Trypanosoma brucei Voltage-dependent calcium channel subunit, putative (Tb927.10.2880)

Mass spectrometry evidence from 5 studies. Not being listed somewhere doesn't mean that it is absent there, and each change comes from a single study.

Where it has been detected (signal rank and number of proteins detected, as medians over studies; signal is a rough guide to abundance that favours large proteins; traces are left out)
- bloodstream form — rank 820 of 3900 (1 study)
- cultured cells — rank 1400 of 3700 (4 studies, 830 to 1900)

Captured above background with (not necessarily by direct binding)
- CARP3-BirA* proximity labelling vs control [streptavidin pull-downs from Trypanosoma brucei bloodstream forms]: 2.7x (n=3)